Sus scrofa NP_001157478.1, protein AMBP precursor

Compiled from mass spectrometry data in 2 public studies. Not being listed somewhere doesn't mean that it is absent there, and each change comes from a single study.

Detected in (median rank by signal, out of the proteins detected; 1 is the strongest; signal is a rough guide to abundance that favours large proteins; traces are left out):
skeletal muscle [#800 of 2100 (1 study)]
skeletal muscle (thigh) [#1100 of 1700 (1 study)]
heart [#1100 of 1700 (1 study)]
skeletal muscle (upper arm) [#1100 of 1600 (1 study)]

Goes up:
DMD exon 52 deletion vs wild type, younger than 1 week [skeletal muscle of domestic pigs]: 2.5x (n=4)